**Bordetella pertussis BP0840 – Outer membrane porin protein BP0840**

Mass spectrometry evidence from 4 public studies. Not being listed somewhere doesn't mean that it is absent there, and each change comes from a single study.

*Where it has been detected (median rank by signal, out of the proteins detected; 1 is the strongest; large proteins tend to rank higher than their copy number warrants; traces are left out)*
  cultured cells: no. 110 of 1500 (4 studies, 3 to 730)

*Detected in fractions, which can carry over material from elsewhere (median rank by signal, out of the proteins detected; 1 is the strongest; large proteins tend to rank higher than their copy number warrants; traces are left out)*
  cultured cells, culture medium: no. 22 of 710 (1 study)

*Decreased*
  iron-depleted vs iron-replete medium, hfq mutant [Bordetella pertussis Tohama I cultured in Steiner-Scholte medium]: 1.6x (n=4)